Nibrin (nbn.L), Xenopus laevis

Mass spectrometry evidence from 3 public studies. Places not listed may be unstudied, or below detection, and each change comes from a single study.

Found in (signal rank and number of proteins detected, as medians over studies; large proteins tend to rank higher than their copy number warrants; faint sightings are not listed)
* oocytes — #1900 of 5100 (1 study)

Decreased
* Xenopus laevis A6-MCI kidney epithelial cells (inducible Multicilin); dexamethasone (72 h) vs not induced: 1.6-fold (n=3)

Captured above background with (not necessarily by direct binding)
* DNA-bead pull-downs from Xenopus laevis egg extract; DNA beads vs control: 3.8-fold (n=4)